Rattus norvegicus Pdcl Phosducin-like protein [Q63737]

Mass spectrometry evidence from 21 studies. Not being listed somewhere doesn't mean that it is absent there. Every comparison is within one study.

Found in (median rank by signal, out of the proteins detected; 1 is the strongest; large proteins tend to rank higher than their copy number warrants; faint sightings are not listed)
- INS-1 832/13 cells  #1700 of 3200 (1 study)
- PC12 cells  #2200 of 3900 (1 study)
- heart primordium  #3300 of 7200 (1 study)
- NR8383 cells  #3100 of 6000 (1 study)
- primitive heart tube  #3400 of 7100 (1 study)
- INS-1 cells  #3000 of 5000 (1 study)
- cerebellum molecular layer  #3100 of 5100 (1 study)
- frontal cortex  #3100 of 4800 (1 study)
- heart  #3800 of 6700 (1 study)
- hippocampus  #4400 of 8500 (2 studies, 4200 to 4500)
- spinal cord  #3700 of 5500 (2 studies, 3100 to 4300)
- cultured neuronal cells  #4200 of 6300 (1 study)
- neurointermediate lobe of pituitary  #4600 of 7400 (2 studies, 4400 to 4700)
- INS-1E cells  #5400 of 10000 (1 study)
- bone marrow mesenchymal stromal cells  #4700 of 7300 (1 study)

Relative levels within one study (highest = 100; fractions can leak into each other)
- fractions of INS-1E cells: cytoplasm 100, whole 39, membranes 12, nucleus 6

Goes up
- membrane-enriched fraction of rat L6 myoblast cell line differentiated into myotubes; 3 days of differentiation vs undifferentiated myoblasts: 1.3x (n=3)
- membrane-enriched fraction of rat L6 myoblast cell line differentiated into myotubes; 7-day myotubes vs undifferentiated myoblasts: 1.4x (n=3)
- rat PC12 cells (total cell lysate); ATG5 knockout vs wild type: 19x (n=3)

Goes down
- angiotumoroids of primary rat breast tumor cells co-cultured with adipose-derived microvascular fragments in low-attachment culture vs spheroids of primary rat breast tumor cells grown in low-attachment culture; angiotumoroid (tumor cells plus microvascular fragments) vs tumor cell spheroid: 4.9x (n=4)
- rat INS-1E insulinoma cells; thapsigargin 200 nM (16 h) vs untreated: 1.9x (n=2)
- rat INS-1E insulinoma cells; thapsigargin 200 nM (24 h) vs untreated: 2.1x (n=2)

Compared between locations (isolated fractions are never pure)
- Rattus norvegicus INS-1E cells; cytoplasm vs total lysate: 1.9x higher (n=3)
- Rattus norvegicus INS-1E cells; membrane fraction vs total lysate: 4x lower (n=3)